Whole-cell proteome of resting in vitro-induced mouse regulatory T cells (1 to 472 of 3776)

CD4 T cells were isolated from mouse spleen and lymph nodes and turned into Foxp3-positive regulatory T cells in culture. Induction used plate-bound anti-CD3 and anti-CD28 with IL-2 and TGF-β, plus antibodies blocking IL-4 and IFN-γ, followed by expansion in IL-2 and TGF-β. The resting cells were then kept in IL-2 and TGF-β without anti-CD3 and lysed whole. In this state the cells lose the sialic-acid ligands that the macrophage lectin Siglec-1 recognises on activated regulatory T cells.

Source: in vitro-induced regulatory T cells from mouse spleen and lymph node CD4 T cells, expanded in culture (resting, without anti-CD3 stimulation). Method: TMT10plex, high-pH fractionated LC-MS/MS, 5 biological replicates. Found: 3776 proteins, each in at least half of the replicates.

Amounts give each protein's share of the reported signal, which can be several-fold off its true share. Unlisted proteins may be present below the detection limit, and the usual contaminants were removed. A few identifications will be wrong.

Vimentin (Vim)  2.5%
Actin, cytoplasmic 1 (Actb)  2.2%
Myosin-9 (Myh9)  1.6%
Histone H2B type 1-P (Hist1h2bp)  1.6%
Histone H3.1 (H3c1/H3c2/H3-3a/…)  1.4%
Histone H4 (H4c1)  1.1%
High mobility group protein B2 (Hmgb2)  0.91%
Moesin (Msn)  0.83%
Heterogeneous nuclear ribonucleoproteins A2/B1 (Hnrnpa2b1)  0.76%
Histone H1.3 (H1-3)  0.69%
Alpha-enolase (Eno1)  0.6%
Plectin (Plec)  0.55%
Lamin-B1 (Lmnb1)  0.53%
Tropomyosin alpha-3 chain (Tpm3)  0.5%
Heat shock cognate 71 kDa protein (Hspa8)  0.48%
Eukaryotic translation initiation factor 3 subunit A (Eif3a)  0.47%
Heterogeneous nuclear ribonucleoprotein U (Hnrnpu)  0.46%
Tubulin beta-5 chain (Tubb5)  0.43%
Plastin-2 (Lcp1)  0.43%
Peptidyl-prolyl cis-trans isomerase A (Ppia)  0.42%
Coronin-1A (Coro1a)  0.42%
Heterogeneous nuclear ribonucleoprotein A3 (Hnrnpa3)  0.39%
Heat shock protein HSP 90-beta (Hsp90ab1)  0.39%
Nucleolin (Ncl)  0.39%
Filamin-A (Flna)  0.35%
Glyceraldehyde-3-phosphate dehydrogenase (Gapdh)  0.35%
RNA binding motif protein, X-linked-like-1 (Rbmxl1)  0.34%
Nuclear mitotic apparatus protein 1 (Numa1)  0.34%
Proliferation marker protein Ki-67 (Mki67)  0.34%
Talin-1 (Tln1)  0.33%
Pyruvate kinase PKM (Pkm)  0.32%
Eukaryotic translation initiation factor 4B (Eif4b)  0.3%
Elongation factor 2 (Eef2)  0.3%
Histone H1.5 (H1-5)  0.29%
Elongation factor 1-alpha 1 (Eef1a1/Eef1a2)  0.29%
Tubulin alpha-1B chain (Tuba1b/Tuba1a/Tuba3a)  0.28%
Heterogeneous nuclear ribonucleoprotein U-like protein 1 (Hnrnpul1)  0.28%
Transitional endoplasmic reticulum ATPase (Vcp)  0.28%
Y-box-binding protein 1 (Ybx1)  0.27%
Heterogeneous nuclear ribonucleoprotein M (Hnrnpm)  0.27%
Histone H2A.J (H2aj)  0.26%
Heterogeneous nuclear ribonucleoprotein K (Hnrnpk)  0.26%
Ubiquitin-ribosomal protein eS31 fusion protein (Rps27a)  0.26%
Probable ATP-dependent RNA helicase DDX5 (Ddx5)  0.25%
ATP synthase F(1) complex subunit alpha, mitochondrial (Atp5f1a)  0.25%
Annexin A6 (Anxa6)  0.24%
Splicing factor, proline- and glutamine-rich (Sfpq)  0.24%
Endoplasmic reticulum chaperone BiP (Hspa5)  0.23%
Large ribosomal subunit protein eL24 (Rpl24)  0.23%
14-3-3 protein zeta/delta (Ywhaz)  0.23%
High mobility group protein B1 (Hmgb1)  0.22%
Nucleoprotein TPR (Tpr)  0.22%
Prohibitin-2 (Phb2)  0.22%
Protein disulfide-isomerase A3 (Pdia3)  0.21%
Macrophage-capping protein (Capg)  0.21%
T-complex protein 1 subunit gamma (Cct3)  0.21%
Spectrin alpha chain, non-erythrocytic 1 (Sptan1)  0.21%
Small ribosomal subunit protein eS10 (Rps10)  0.2%
Large ribosomal subunit protein eL13 (Rpl13)  0.2%
ATP-dependent RNA helicase A (Dhx9)  0.2%
Polyadenylate-binding protein 1 (Pabpc1)  0.2%
Hematopoietic lineage cell-specific protein (Hcls1)  0.2%
Small ribosomal subunit protein uS2 (Rpsa)  0.19%
Valine--tRNA ligase (Vars1)  0.19%
Histone H1.4 (H1-4)  0.19%
60 kDa heat shock protein, mitochondrial (Hspd1)  0.19%
Small ribosomal subunit protein eS8 (Rps8)  0.19%
DNA replication licensing factor MCM7 (Mcm7)  0.18%
Small ribosomal subunit protein eS1 (Rps3a)  0.18%
Fructose-bisphosphate aldolase A (Aldoa)  0.18%
Large ribosomal subunit protein eL6 (Rpl6)  0.18%
Heterogeneous nuclear ribonucleoprotein L (Hnrnpl)  0.18%
Ezrin (Ezr)  0.18%
Heterogeneous nuclear ribonucleoprotein A1 (Hnrnpa1)  0.17%
L-lactate dehydrogenase A chain (Ldha)  0.17%
Unconventional myosin-Ig (Myo1g)  0.17%
Eukaryotic translation initiation factor 4, gamma 1 (Eif4g1)  0.17%
Small ribosomal subunit protein uS3 (Rps3)  0.17%
Lamina-associated polypeptide 2, isoforms beta/delta/epsilon/gamma (Tmpo)  0.17%
Phosphoglycerate kinase 1 (Pgk1)  0.17%
Heterogeneous nuclear ribonucleoprotein F (Hnrnpf)  0.16%
Coronin-1B (Coro1b)  0.16%
Stress-70 protein, mitochondrial (Hspa9)  0.16%
Argininosuccinate synthase (Ass1)  0.16%
Annexin A2 (Anxa2)  0.16%
Non-POU domain-containing octamer-binding protein (Nono)  0.16%
Aconitate hydratase, mitochondrial (Aco2)  0.16%
Deoxynucleoside triphosphate triphosphohydrolase SAMHD1 (Samhd1)  0.16%
Heterogeneous nuclear ribonucleoprotein U-like protein 2 (Hnrnpul2)  0.16%
Fatty acid synthase (Fasn)  0.16%
GTP-binding nuclear protein Ran (Ran)  0.16%
Delta(14)-sterol reductase LBR (Lbr)  0.15%
Cofilin-1 (Cfl1)  0.15%
WD repeat-containing protein 1 (Wdr1)  0.15%
Scaffold attachment factor B1 (Safb)  0.15%
Transcription intermediary factor 1-beta (Trim28)  0.15%
Prothymosin alpha (Ptma)  0.15%
Transketolase (Tkt)  0.15%
ADP/ATP translocase 2 (Slc25a5)  0.15%
ATP synthase F(1) complex catalytic subunit beta, mitochondrial (Atp5f1b)  0.15%
Bifunctional glutamate/proline--tRNA ligase (Eprs1)  0.15%
Large ribosomal subunit protein uL4 (Rpl4)  0.15%
Cytoplasmic dynein 1 heavy chain 1 (Dync1h1)  0.15%
Small ribosomal subunit protein uS4 (Rps9)  0.14%
THO complex subunit 4 (Alyref/Alyref2)  0.14%
Pyruvate carboxylase, mitochondrial (Pc)  0.14%
Probable ATP-dependent RNA helicase DDX17 (Ddx17)  0.14%
Nucleophosmin (Npm1)  0.14%
Apoptotic chromatin condensation inducer in the nucleus (Acin1)  0.14%
Heterogeneous nuclear ribonucleoprotein A/B (Hnrnpab)  0.14%
T-complex protein 1 subunit delta (Cct4)  0.14%
DNA replication licensing factor MCM5 (Mcm5)  0.14%
Stress-induced-phosphoprotein 1 (Stip1)  0.14%
Large ribosomal subunit protein eL19 (Rpl19)  0.14%
Large ribosomal subunit protein uL22 (Rpl17)  0.14%
Serrate RNA effector molecule homolog (Srrt)  0.14%
Serine/threonine-protein phosphatase PP1-alpha catalytic subunit (Ppp1ca)  0.13%
Tropomyosin alpha-4 chain (Tpm4)  0.13%
Rho guanine nucleotide exchange factor 1 (Arhgef1)  0.13%
Malate dehydrogenase, mitochondrial (Mdh2)  0.13%
Serine/arginine-rich splicing factor 6 (Srsf6)  0.13%
Serine/threonine-protein kinase 10 (Stk10)  0.13%
Heterochromatin protein 1-binding protein 3 (Hp1bp3)  0.13%
Serine/arginine-rich splicing factor 2 (Srsf2)  0.13%
Ubiquitin-like modifier-activating enzyme 1 (Uba1)  0.13%
Phosphoribosylformylglycinamidine synthase (Pfas)  0.13%
ATP-dependent RNA helicase DDX3X (Ddx3x/D1Pas1)  0.13%
Large ribosomal subunit protein uL16 (Rpl10/Rpl10l)  0.13%
Large ribosomal subunit protein eL18 (Rpl18)  0.13%
Rho GDP-dissociation inhibitor 2 (Arhgdib)  0.13%
SH3 domain-binding glutamic acid-rich-like protein 3 (Sh3bgrl3)  0.13%
Alpha-actinin-4 (Actn4)  0.13%
Receptor-type tyrosine-protein phosphatase C (Ptprc)  0.13%
Glutamate dehydrogenase 1, mitochondrial (Glud1)  0.13%
Nucleolar RNA helicase 2 (Ddx21)  0.13%
Small ribosomal subunit protein uS13 (Rps18)  0.13%
Treacle protein (Tcof1)  0.12%
Kelch repeat and BTB domain-containing protein 11 (Kbtbd11)  0.12%
Large ribosomal subunit protein eL15 (Rpl15)  0.12%
U1 small nuclear ribonucleoprotein 70 kDa (Snrnp70)  0.12%
A-kinase anchor protein 13 (Akap13)  0.12%
Small ribosomal subunit protein uS7 (Rps5)  0.12%
Endoplasmin (Hsp90b1)  0.12%
Ras GTPase-activating-like protein IQGAP1 (Iqgap1)  0.12%
Ribosome-binding protein 1 (Rrbp1)  0.12%
T-complex protein 1 subunit theta (Cct8)  0.12%
Splicing factor 3B subunit 2 (Sf3b2)  0.12%
Eukaryotic initiation factor 4A-I (Eif4a1)  0.12%
Histone H1.2 (H1-2)  0.12%
Triosephosphate isomerase (Tpi1)  0.12%
Hsc70-interacting protein (St13)  0.12%
Proline-rich coiled-coil 2C (Prrc2c)  0.12%
RNA-binding protein 3 (Rbm3)  0.12%
ATP-dependent RNA helicase DHX15 (Dhx15)  0.11%
Serine/threonine-protein phosphatase PP1-beta catalytic subunit (Ppp1cb)  0.11%
DNA topoisomerase 2-alpha (Top2a)  0.11%
Integrin beta-2 (Itgb2)  0.11%
FACT complex subunit SPT16 (Supt16h)  0.11%
Far upstream element-binding protein 2 (Khsrp)  0.11%
Granzyme B(G,H) (Gzmb)  0.11%
Aspartate aminotransferase, mitochondrial (Got2)  0.11%
D-3-phosphoglycerate dehydrogenase (Phgdh)  0.11%
Small ribosomal subunit protein eS6 (Rps6)  0.11%
Protein SET (Set)  0.11%
DNA replication licensing factor MCM3 (Mcm3)  0.11%
Coiled-coil domain-containing protein 88B (Ccdc88b)  0.11%
Tubulin beta-4B chain (Tubb4b/Tubb4a)  0.11%
Large ribosomal subunit protein eL28 (Rpl28)  0.11%
Serine/arginine-rich splicing factor 3 (Srsf3)  0.11%
Vesicle-fusing ATPase (Nsf)  0.11%
Filamin-B (Flnb)  0.11%
T-complex protein 1 subunit alpha (Tcp1)  0.11%
Spectrin beta chain, non-erythrocytic 1 (Sptbn1)  0.11%
Serine/arginine repetitive matrix protein 2 (Srrm2)  0.11%
Actin-related protein 3 (Actr3)  0.11%
Drebrin-like protein (Dbnl)  0.1%
Sodium/potassium-transporting ATPase subunit alpha-1 (Atp1a1)  0.1%
Cytosolic non-specific dipeptidase (Cndp2)  0.1%
Heat shock protein HSP 90-alpha (Hsp90aa1)  0.1%
Histone H1.1 (H1-1)  0.1%
Small ribosomal subunit protein uS17 (Rps11)  0.1%
TAF15 RNA polymerase II, TATA box binding protein (TBP)-associated factor (Taf15)  0.1%
Pre-mRNA-processing-splicing factor 8 (Prpf8)  0.1%
Small ribosomal subunit protein eS28 (Rps28)  0.1%
rRNA 2'-O-methyltransferase fibrillarin (Fbl)  0.1%
Staphylococcal nuclease domain-containing protein 1 (Snd1)  0.1%
Serine/arginine-rich splicing factor 1 (Srsf1)  0.1%
Protein disulfide-isomerase (P4hb)  0.1%
RAS protein activator like-3 (Rasal3)  0.1%
Small ribosomal subunit protein eS4 (Rps4x)  0.1%
Nucleoside diphosphate kinase A (Nme1)  0.1%
SAFB-like transcription modulator (Sltm)  0.099%
Large ribosomal subunit protein uL30 (Rpl7)  0.099%
Elongation factor 1-delta (Eef1d)  0.099%
Importin subunit beta-1 (Kpnb1)  0.098%
Clathrin heavy chain 1 (Cltc)  0.098%
Leukotriene A-4 hydrolase (Lta4h)  0.098%
Coactosin-like protein (Cotl1)  0.098%
Rho GTPase-activating protein 45 (Arhgap45)  0.097%
Poly(rC)-binding protein 1 (Pcbp1)  0.096%
Large ribosomal subunit protein eL34 (Rpl34)  0.096%
Myosin light polypeptide 6 (Myl6)  0.096%
LIM and SH3 domain protein 1 (Lasp1)  0.095%
Bridging integrator 2 (Bin2)  0.095%
Elongation factor 1-gamma (Eef1g)  0.095%
Large ribosomal subunit protein eL8 (Rpl7a)  0.094%
Eukaryotic translation initiation factor 4H (Eif4h)  0.094%
Ras-related C3 botulinum toxin substrate 2 (Rac2)  0.094%
Far upstream element-binding protein 1 (Fubp1)  0.093%
Structural maintenance of chromosomes protein 1A (Smc1a)  0.093%
Calreticulin (Calr)  0.093%
C-1-tetrahydrofolate synthase, cytoplasmic (Mthfd1)  0.092%
F-actin-capping protein subunit beta (Capzb)  0.092%
Metastasis-associated protein MTA2 (Mta2)  0.092%
Protein arginine N-methyltransferase 5 (Prmt5)  0.092%
Formin-like protein 1 (Fmnl1)  0.091%
Small ribosomal subunit protein eS17 (Rps17)  0.09%
Lymphocyte-specific protein 1 (Lsp1)  0.089%
Nucleolar and coiled-body phosphoprotein 1 (Nolc1)  0.089%
Vasodilator-stimulated phosphoprotein (Vasp)  0.089%
AHNAK nucleoprotein (Ahnak)  0.089%
DNA (cytosine-5)-methyltransferase 1 (Dnmt1)  0.089%
Thyroid hormone receptor-associated protein 3 (Thrap3)  0.088%
H-2 class I histocompatibility antigen, D-B alpha chain (H2-D1)  0.088%
NSFL1 cofactor p47 (Nsfl1c)  0.088%
Core histone macro-H2A.1 (Macroh2a1)  0.087%
T-complex protein 1 subunit epsilon (Cct5)  0.087%
Proteasome subunit alpha type-1 (Psma1)  0.086%
F-actin-capping protein subunit alpha-1 (Capza1)  0.086%
Heat shock 70 kDa protein 4 (Hspa4)  0.086%
Chromobox protein homolog 3 (Cbx3)  0.085%
Matrin-3 (Matr3)  0.085%
RNA-binding protein 14 (Rbm14)  0.085%
Splicing factor 3B subunit 1 (Sf3b1)  0.085%
Heterogeneous nuclear ribonucleoprotein A0 (Hnrnpa0)  0.084%
Serine/arginine-rich splicing factor 7 (Srsf7)  0.083%
Large ribosomal subunit protein uL5 (Rpl11)  0.083%
Spliceosome RNA helicase Ddx39b (Ddx39b)  0.082%
Cell division cycle 5-like protein (Cdc5l)  0.08%
DNA replication licensing factor MCM6 (Mcm6)  0.079%
Large ribosomal subunit protein uL18 (Rpl5)  0.079%
DNA replication licensing factor MCM4 (Mcm4)  0.079%
Transformer-2 protein homolog beta (Tra2b)  0.078%
Large ribosomal subunit protein eL22 (Rpl22)  0.078%
Sarcoplasmic/endoplasmic reticulum calcium ATPase 3 (Atp2a3)  0.078%
Radixin (Rdx)  0.077%
Annexin A5 (Anxa5)  0.077%
RuvB-like 2 (Ruvbl2)  0.077%
T-complex protein 1 subunit eta (Cct7)  0.077%
Transgelin-2 (Tagln2)  0.076%
Small ribosomal subunit protein uS11 (Rps14)  0.076%
T-complex protein 1 subunit zeta (Cct6a)  0.076%
Small ribosomal subunit protein uS5 (Rps2)  0.076%
ELAV-like protein 1 (Elavl1)  0.075%
DNA-directed RNA polymerase II subunit RPB2 (Polr2b)  0.075%
Calpastatin (Cast)  0.075%
Nucleolar protein 56 (Nop56)  0.075%
Heterogeneous nuclear ribonucleoprotein H (Hnrnph1)  0.075%
Protein disulfide-isomerase A4 (Pdia4)  0.075%
Small ribosomal subunit protein uS9 (Rps16)  0.074%
Structural maintenance of chromosomes protein 3 (Smc3)  0.074%
Large ribosomal subunit protein eL21 (Rpl21)  0.074%
Thioredoxin (Txn)  0.074%
SERPINE1 mRNA-binding protein 1 (Serbp1)  0.074%
Dihydropyrimidinase-related protein 2 (Dpysl2)  0.074%
Nuclear pore complex protein Nup153 (Nup153)  0.074%
KH domain-containing, RNA-binding, signal transduction-associated protein 1 (Khdrbs1)  0.073%
Glucose-6-phosphate isomerase (Gpi)  0.073%
Small ribosomal subunit protein uS15 (Rps13)  0.073%
14-3-3 protein epsilon (Ywhae)  0.073%
Rab GDP dissociation inhibitor beta (Gdi2)  0.072%
U5 small nuclear ribonucleoprotein 200 kDa helicase (Snrnp200)  0.072%
Malate dehydrogenase, cytoplasmic (Mdh1)  0.072%
Large ribosomal subunit protein eL20 (Rpl18a)  0.072%
Dihydrolipoyl dehydrogenase, mitochondrial (Dld)  0.072%
T-complex protein 1 subunit beta (Cct2)  0.072%
Calmodulin-3 (Calm3/Calm2/Calm1/…)  0.072%
RNA-binding protein Raly (Raly)  0.071%
Small ribosomal subunit protein eS21 (Rps21)  0.071%
Splicing factor 3A subunit 1 (Sf3a1)  0.071%
Serine/arginine-rich splicing factor 4 (Srsf4)  0.07%
Large ribosomal subunit protein uL3 (Rpl3)  0.07%
Galectin-1 (Lgals1)  0.07%
Adenylyl cyclase-associated protein 1 (Cap1)  0.07%
Aspartate--tRNA ligase, cytoplasmic (Dars1)  0.07%
Lysine--tRNA ligase (Kars1)  0.07%
Hsp90 co-chaperone Cdc37 (Cdc37)  0.07%
Eukaryotic translation initiation factor 3 subunit C (Eif3c)  0.07%
Adenosylhomocysteinase (Ahcy)  0.069%
Large ribosomal subunit protein uL2 (Rpl8)  0.069%
Actin-related protein 2 (Actr2)  0.069%
Heterogeneous nuclear ribonucleoproteins C1/C2 (Hnrnpc)  0.069%
DNA-directed RNA polymerase II subunit RPB1 (Polr2a)  0.068%
Acetyl-CoA acetyltransferase, mitochondrial (Acat1)  0.068%
Proliferating cell nuclear antigen (Pcna)  0.068%
Transforming protein RhoA (Rhoa)  0.068%
Large ribosomal subunit protein uL13 (Rpl13a)  0.067%
Microtubule-associated protein 1S (Map1s)  0.067%
Serine/arginine-rich splicing factor 5 (Srsf5)  0.067%
Protein RCC2 (Rcc2)  0.067%
SWI/SNF complex subunit SMARCC2 (Smarcc2)  0.067%
Coatomer subunit alpha (Copa)  0.067%
Large ribosomal subunit protein uL11 (Rpl12)  0.067%
SNW domain-containing protein 1 (Snw1)  0.067%
Actin-binding protein WASF2 (Wasf2)  0.066%
Large ribosomal subunit protein eL29 (Rpl29)  0.066%
Methionine--tRNA ligase, cytoplasmic (Mars1)  0.066%
NHP2-like protein 1 (Snu13)  0.066%
Large ribosomal subunit protein eL14 (Rpl14)  0.066%
Coronin-1C (Coro1c)  0.066%
Septin-1 (Septin1)  0.065%
Guanine nucleotide-binding protein G(i) subunit alpha-2 (Gnai2)  0.065%
Large ribosomal subunit protein uL24 (Rpl26)  0.065%
Tyrosine-protein phosphatase non-receptor type 6 (Ptpn6)  0.065%
Large ribosomal subunit protein uL14 (Rpl23)  0.065%
Serine hydroxymethyltransferase, mitochondrial (Shmt2)  0.065%
Probable ATP-dependent RNA helicase DDX46 (Ddx46)  0.065%
Lupus La protein homolog (Ssb)  0.065%
Heterogeneous nuclear ribonucleoprotein Q (Syncrip)  0.065%
Rho GDP-dissociation inhibitor 1 (Arhgdia)  0.064%
Pro-interleukin-16 (Il16)  0.064%
Core-binding factor subunit beta (Cbfb)  0.064%
Serine/threonine-protein phosphatase 2A 65 kDa regulatory subunit A alpha isoform (Ppp2r1a)  0.064%
Proliferation-associated protein 2G4 (Pa2g4)  0.064%
Putative helicase MOV-10 (Mov10)  0.064%
Microtubule-associated protein 4 (Map4)  0.063%
26S proteasome regulatory subunit 4 (Psmc1)  0.063%
Actin nucleation-promoting factor WAS (Was)  0.063%
Phosphoserine phosphatase (Psph)  0.063%
U2 snRNP-associated SURP motif-containing protein (U2surp)  0.063%
Transcriptional regulator protein Pur-beta (Purb)  0.062%
Structural maintenance of chromosomes protein 2 (Smc2)  0.062%
Muscleblind-like protein 1 (Mbnl1)  0.062%
Prohibitin 1 (Phb1)  0.062%
Phostensin (Ppp1r18)  0.062%
Copine-1 (Cpne1)  0.061%
Succinate dehydrogenase [ubiquinone] flavoprotein subunit, mitochondrial (Sdha)  0.061%
Histocompatibility 2, K1, K region (H2-K1)  0.061%
Septin-9 (Septin9)  0.061%
Glutathione S-transferase P 1 (Gstp1/Gstp2)  0.061%
ATP-dependent RNA helicase DDX42 (Ddx42)  0.061%
TAR DNA-binding protein 43 (Tardbp)  0.061%
Proto-oncogene vav (Vav1)  0.061%
Galectin-3 (Lgals3)  0.06%
Transaldolase (Taldo1)  0.06%
3-ketoacyl-CoA thiolase, mitochondrial (Acaa2)  0.06%
Replication protein A 70 kDa DNA-binding subunit (Rpa1)  0.06%
Cytoplasmic FMR1-interacting protein 2 (Cyfip2)  0.059%
Serine/arginine-rich splicing factor 10 (Srsf10)  0.059%
Integrin alpha-L (Itgal)  0.059%
SUN domain-containing protein 2 (Sun2)  0.059%
Small ribosomal subunit protein eS19 (Rps19)  0.059%
Proteasome subunit alpha type-6 (Psma6)  0.059%
Tubulin-folding cofactor B (Tbcb)  0.059%
DnaJ homolog subfamily A member 1 (Dnaja1)  0.059%
Ras-related protein Rap-1b (Rap1b)  0.058%
Protein disulfide-isomerase A6 (Pdia6)  0.058%
ATP-citrate synthase (Acly)  0.058%
Bifunctional purine biosynthesis protein ATIC (Atic)  0.058%
PDZ and LIM domain protein 5 (Pdlim5)  0.058%
Septin-7 (Septin7)  0.058%
Peroxiredoxin-1 (Prdx1)  0.057%
Sorcin (Sri)  0.057%
Extended synaptotagmin-1 (Esyt1)  0.057%
Ras GTPase-activating protein-binding protein 1 (G3bp1)  0.057%
RNA-binding protein 15 (Rbm15)  0.057%
Small ribosomal subunit protein RACK1 (Rack1)  0.057%
DNA ligase 1 (Lig1)  0.056%
Tripeptidyl-peptidase 2 (Tpp2)  0.056%
Myosin regulatory light chain 12B (Myl12b/Myl9)  0.056%
Phosphatidylinositol 3,4,5-trisphosphate 5-phosphatase 1 (Inpp5d)  0.056%
Large ribosomal subunit protein eL31 (Rpl31)  0.056%
Nuclear pore membrane glycoprotein 210 (Nup210)  0.056%
Large ribosomal subunit protein uL29 (Rpl35)  0.056%
Transcription elongation regulator 1 (Tcerg1)  0.056%
Myb-binding protein 1A (Mybbp1a)  0.056%
Protein phosphatase 1 regulatory subunit 12A (Ppp1r12a)  0.056%
Structural maintenance of chromosomes flexible hinge domain-containing protein 1 (Smchd1)  0.055%
Large ribosomal subunit protein uL23 (Rpl23a)  0.055%
Programmed cell death protein 4 (Pdcd4)  0.055%
Inosine-5'-monophosphate dehydrogenase 2 (Impdh2)  0.055%
Regulator of nonsense transcripts 1 (Upf1)  0.055%
Dolichyl-diphosphooligosaccharide--protein glycosyltransferase subunit 1 (Rpn1)  0.055%
Rho guanine nucleotide exchange factor 2 (Arhgef2)  0.054%
ATP synthase F(1) complex subunit gamma, mitochondrial (Atp5f1c)  0.054%
Acidic leucine-rich nuclear phosphoprotein 32 family member B (Anp32b)  0.054%
Tyrosine-protein kinase BAZ1B (Baz1b)  0.054%
Ena/VASP-like protein (Evl)  0.054%
Succinate--CoA ligase [ADP-forming] subunit beta, mitochondrial (Sucla2)  0.054%
Cell division control protein 42 homolog (Cdc42)  0.054%
Protein DEK (Dek)  0.053%
26S proteasome regulatory subunit 7 (Psmc2)  0.053%
CCHC-type zinc finger nucleic acid binding protein (Cnbp)  0.053%
28 kDa heat- and acid-stable phosphoprotein (Pdap1)  0.053%
U4/U6.U5 tri-snRNP-associated protein 1 (Sart1)  0.053%
Large ribosomal subunit protein uL1 (Rpl10a)  0.053%
La-related protein 1 (Larp1)  0.053%
Testin (Tes)  0.053%
Rho-related GTP-binding protein RhoG (Rhog)  0.053%
Histone-binding protein RBBP7 (Rbbp7)  0.053%
Large ribosomal subunit protein eL42 (Rpl36a)  0.053%
Sideroflexin-3 (Sfxn3)  0.053%
26S proteasome regulatory subunit 6A (Psmc3)  0.053%
10 kDa heat shock protein, mitochondrial (Hspe1)  0.052%
Phenylalanine--tRNA ligase beta subunit (Farsb)  0.052%
Hepatoma-derived growth factor (Hdgf)  0.052%
Signal transducer and activator of transcription 5A (Stat5a)  0.052%
Elongation factor Tu, mitochondrial (Tufm)  0.052%
Differentially expressed in FDCP 6 (Def6)  0.052%
Glutamine--tRNA ligase (Qars1)  0.052%
Parkinson disease protein 7 homolog (Park7)  0.051%
Small ribosomal subunit protein eS26 (Rps26)  0.051%
Zinc finger CCCH domain-containing protein 13 (Zc3h13)  0.051%
Coiled-coil and C2 domain-containing protein 1B (Cc2d1b)  0.051%
Golgi apparatus protein 1 (Glg1)  0.051%
Delta-1-pyrroline-5-carboxylate synthase (Aldh18a1)  0.051%
Surfeit locus protein 6 (Surf6)  0.051%
U2 small nuclear ribonucleoprotein A' (Snrpa1)  0.051%
Phosphoglycerate mutase 1 (Pgam1)  0.051%
Transcription elongation factor SPT5 (Supt5h)  0.051%
Cell division cycle and apoptosis regulator protein 1 (Ccar1)  0.05%
Signal transducer and activator of transcription 1 (Stat1)  0.05%
SWI/SNF-related matrix-associated actin-dependent regulator of chromatin subfamily A member 5 (Smarca5)  0.05%
NAD-dependent malic enzyme, mitochondrial (Me2)  0.05%
26S proteasome non-ATPase regulatory subunit 3 (Psmd3)  0.05%
ATP synthase peripheral stalk subunit b, mitochondrial (Atp5pb)  0.05%
Small ribosomal subunit protein eS25 (Rps25)  0.05%
Heterogeneous nuclear ribonucleoprotein D0 (Hnrnpd)  0.05%
Caspase-8 (Casp8)  0.05%
Nucleolar transcription factor 1 (Ubtf)  0.05%
Pinin (Pnn)  0.05%
Stathmin (Stmn1)  0.05%
Coronin-7 (Coro7)  0.05%
Heterogeneous nuclear ribonucleoprotein D-like (Hnrnpdl)  0.049%
WAS/WASL-interacting protein family member 1 (Wipf1)  0.049%
Rootletin (Crocc)  0.049%
Nuclear receptor coactivator 5 (Ncoa5)  0.049%
Small nuclear ribonucleoprotein Sm D2 (Snrpd2)  0.049%
Lamin-B2 (Lmnb2)  0.048%
Proteasome subunit alpha type-3 (Psma3)  0.048%
Actin-related protein 2/3 complex subunit 1B (Arpc1b)  0.048%
Trifunctional purine biosynthetic protein adenosine-3 (Gart)  0.048%
Calcyclin-binding protein (Cacybp)  0.048%
YLP motif-containing protein 1 (Ylpm1)  0.048%
14-3-3 protein beta/alpha (Ywhab)  0.048%
DNA replication licensing factor MCM2 (Mcm2)  0.048%
Calnexin (Canx)  0.048%
DAZ-associated protein 1 (Dazap1)  0.048%
Chromobox protein homolog 5 (Cbx5)  0.048%
Calponin-2 (Cnn2)  0.047%
Small ribosomal subunit protein eS7 (Rps7)  0.047%
Uridine 5'-monophosphate synthase (Umps)  0.047%
Large ribosomal subunit protein eL33 (Rpl35a)  0.047%
Dynamin-2 (Dnm2)  0.047%
Dedicator of cytokinesis protein 10 (Dock10)  0.047%
Ataxin-2-like protein (Atxn2l)  0.046%
Multifunctional protein CAD (Cad)  0.046%
Interferon-induced very large GTPase 1 (Gvin1)  0.046%
Heat shock protein 105 kDa (Hsph1)  0.046%
Elongation factor 1-beta (Eef1b)  0.046%
Calpain-1 catalytic subunit (Capn1)  0.046%
N-alpha-acetyltransferase 15, NatA auxiliary subunit (Naa15)  0.046%
Transcription elongation factor SPT6 (Supt6h)  0.046%
Probable ATP-dependent RNA helicase DDX23 (Ddx23)  0.046%
Glycogen phosphorylase, brain form (Pygb)  0.046%
Ubiquitin carboxyl-terminal hydrolase 5 (Usp5)  0.045%
Bifunctional phosphoribosylaminoimidazole carboxylase/phosphoribosylaminoimidazole succinocarboxamide synthetase (Paics)  0.045%
STE20-like serine/threonine-protein kinase (Slk)  0.045%
ATP-dependent 6-phosphofructokinase, platelet type (Pfkp)  0.045%
NADPH:adrenodoxin oxidoreductase, mitochondrial (Fdxr)  0.045%
Phosphatidylserine lipase ABHD16A (Abhd16a)  0.045%
Arginine--tRNA ligase, cytoplasmic (Rars1)  0.045%

The most abundant proteins are cytoskeletal (vimentin, cytoplasmic actin, non-muscle myosin IIA, moesin), together with histones, HMGB2 and hnRNPs, as expected for small lymphocytes with large nuclei. Leukocyte proteins such as coronin-1A and plastin-2 rank high, and Ki-67 is among the top proteins, consistent with cells that are still dividing in IL-2. The activation-induced receptor 4-1BB (Tnfrsf9) is detected only at a very low level. The five replicate channels come from only three biological preparations, with one preparation labelled more than once as technical repeats.